# Extracellular matrix proteins of the inner adrenal cortex (zona fasciculata and reticularis) in adult pigs

Adrenal glands from adult domestic pigs were sliced, and the inner cortex (zona fasciculata plus zona reticularis) was separated from the capsule, the zona glomerulosa and the medulla. It was then decellularized with detergents to enrich the extracellular matrix. The zona fasciculata produces glucocorticoids such as cortisol, and the zona reticularis produces adrenal androgens.

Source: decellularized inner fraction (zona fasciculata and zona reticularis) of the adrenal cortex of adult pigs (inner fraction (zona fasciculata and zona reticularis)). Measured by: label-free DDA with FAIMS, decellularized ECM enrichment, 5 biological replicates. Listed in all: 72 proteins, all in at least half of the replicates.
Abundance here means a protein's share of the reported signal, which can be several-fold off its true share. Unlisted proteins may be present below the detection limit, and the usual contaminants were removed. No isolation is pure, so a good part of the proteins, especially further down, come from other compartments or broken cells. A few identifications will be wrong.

Collagen alpha-1(I) chain preproprotein (COL1A1): 340000 ppm; Collagen type I alpha 2 chain (COL1A2): 320000 ppm; Collagen type VI alpha 3 chain (COL6A3): 55000 ppm; Collagen type VI alpha 1 chain (COL6A1): 36000 ppm; Collagen type VI alpha 2 chain (COL6A2): 35000 ppm; Elastin (ELN): 13000 ppm; Fibronectin (FN1): 8700 ppm; Collagen type IV alpha 2 chain (COL4A2): 8600 ppm; Transforming growth factor beta induced (TGFBI): 8400 ppm.
Transglutaminase 2 (TGM2): 6700 ppm; 3 beta-hydroxysteroid dehydrogenase/Delta 5-->4-isomerase (HSD3B): 6200 ppm; Tubulin alpha chain (LOC100158003): 6100 ppm; Heat shock protein beta-1 (HSPB1): 5700 ppm; 10 kDa heat shock protein, mitochondrial (HSPE1): 5500 ppm; Eukaryotic translation elongation factor 1 alpha 1 (EEF1A1): 5300 ppm; Collagen alpha-1(XIV) chain (COL14A1): 5000 ppm; Lumican (LUM): 5000 ppm; Heparan sulfate proteoglycan 2 (HSPG2): 4500 ppm.
Steroid 17-alpha-hydroxylase/17,20 lyase (CYP17A1): 4300 ppm; Fibulin-5 (FBLN5): 4200 ppm; Cytochrome P450 11B1, mitochondrial (CYP11B1): 3200 ppm; Collagen type V alpha 1 chain (COL5A1): 3000 ppm; Heteroous nuclear ribonucleoprotein H1 (HNRNPH1): 2900 ppm; Laminin subunit alpha 5 (LAMA5): 2900 ppm; Keratin 8 (KRT8): 2700 ppm; Collagen alpha-2(V) chain (COL5A2): 2300 ppm; Collagen type XII alpha 1 chain (COL12A1): 2200 ppm.
Collagen type VI alpha 6 chain (COL6A6): 2100 ppm; Tubulin beta 4B class IVb (TUBB4B): 2100 ppm; RNA helicase (DDX17): 2100 ppm; Elastin microfibril interfacer 1 (EMILIN1): 2000 ppm; Fibrillin 2 (FBN2): 1900 ppm; Cholesterol side-chain cleavage enzyme, mitochondrial (CYP11A1): 1700 ppm; Vimentin (VIM): 1600 ppm; Heterogeneous nuclear ribonucleoprotein K (HNRNPK): 1400 ppm; Laminin subunit beta-2 (LAMB2): 1300 ppm.
Collagen type VI alpha 5 chain (COL6A5): 1300 ppm; Tenascin (TNC): 1200 ppm; Poly(rC) binding protein 1 (PCBP1): 1200 ppm; Serpin H1 (SERPINH1): 1200 ppm; FUS RNA binding protein (FUS): 1100 ppm; Laminin subunit gamma 1 (LAMC1): 1100 ppm; Collagen type IV alpha 3 chain (COL4A3): 1100 ppm; Heterogeneous nuclear ribonucleoproteins A2/B1 (HNRNPA2B1): 820 ppm; Tubulin beta chain (TUBB): 740 ppm.
Dihydropyrimidinase like 2 (DPYSL2): 730 ppm; Myosin heavy chain 9 (MYH9): 730 ppm; Tubulointerstitial nephritis antigen like 1 (TINAGL1): 650 ppm; Fibulin 2 (FBLN2): 610 ppm; Latent transforming growth factor beta binding protein 4 (LTBP4): 590 ppm; Myosin heavy chain 11 (MYH11): 510 ppm; Peroxiredoxin-2 (PRDX2): 480 ppm; Extracellular matrix protein 1 (ECM1): 480 ppm; Complement C3 (C3): 450 ppm.
Enoyl-CoA hydratase 1 (ECH1): 410 ppm; SEC31 homolog A, COPII coat complex component (SEC31A): 400 ppm; Asporin (ASPN): 380 ppm; Annexin A2 (ANXA2): 310 ppm; IQ motif containing GTPase activating protein 2 (IQGAP2): 310 ppm; Talin 1 (TLN1): 300 ppm; Albumin (ALB): 290 ppm; Programmed cell death 6 interacting protein (PDCD6IP): 280 ppm; Nucleolin (NCL): 260 ppm.
AHNAK nucleoprotein (AHNAK): 230 ppm; Tenascin XB (TNXB): 230 ppm; Filamin A (FLNA): 220 ppm; Latent transforming growth factor beta binding protein 1 (LTBP1): 210 ppm; Matrin 3 (MATR3): 190 ppm; Vacuolar protein sorting-associated protein 35 (VPS35): 170 ppm; RNA helicase (DDX3X): 120 ppm; Galectin-1 (LGALS1): 120 ppm; Dynamin 1 like (DNM1L): 71 ppm.

The two chains of type I collagen lead the list by a wide margin, followed by the three main collagen VI chains. Elastin, fibronectin, collagen IV and TGFBI come next, with interstitial matrix components such as lumican, fibulin-5, collagen V and collagen XIV further down. Steroidogenic enzymes (HSD3B, CYP17A1, CYP11B1, CYP11A1), keratin 8 and vimentin are leftovers from incompletely removed cortical cells.